**Calpain small subunit 1 (CAPNS1) in Bos taurus**

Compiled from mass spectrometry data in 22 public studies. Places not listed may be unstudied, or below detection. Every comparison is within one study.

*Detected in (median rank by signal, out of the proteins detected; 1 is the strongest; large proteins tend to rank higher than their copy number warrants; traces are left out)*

- submandibular gland; no. 79 of 3100 (1 study)
- endometrial epithelial cells; no. 180 of 1700 (1 study)
- granulosa cells; no. 310 of 4100 (1 study)
- kidney; no. 590 of 5200 (1 study)
- milk somatic cells; no. 340 of 1500 (1 study)
- testis; no. 670 of 4400 (1 study)
- blastocyst; no. 540 of 2300 (1 study)
- anterior pituitary; no. 740 of 3800 (1 study)
- rumen epithelium; no. 660 of 3000 (1 study)
- MDBK cells; no. 690 of 3100 (1 study)
- cumulus cells; no. 580 of 2100 (1 study)
- MDBK cells (Bos taurus with Caprine alphaherpesvirus 1); no. 710 of 3100 (1 study)
- arcuate nucleus; no. 850 of 4300 (1 study)
- skeletal muscle; no. 400 of 940 (1 study)
- cerebral cortex; no. 590 of 1200 (1 study)
- corpus luteum; no. 720 of 1700 (1 study)
- sperm; no. 750 of 1700 (3 studies, 710 to 1100)
- myoblasts; no. 1900 of 4800 (1 study)

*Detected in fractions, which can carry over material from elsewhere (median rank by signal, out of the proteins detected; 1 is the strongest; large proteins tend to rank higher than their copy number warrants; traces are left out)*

- uterine fluid, extracellular vesicles; no. 260 of 2100 (1 study)
- ovarian medulla, decellularized extracellular matrix; no. 350 of 2200 (1 study)
- ovarian cortex, decellularized extracellular matrix; no. 450 of 1900 (1 study)
- oviduct, decellularized extracellular matrix; no. 560 of 2500 (1 study)
- endometrium, decellularized extracellular matrix; no. 580 of 1900 (1 study)

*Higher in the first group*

- blastocyst vs 8-12 cell stage — pools of 4 in vivo-developed embryos from Holstein donor cows — quantified only in blastocyst (n=4)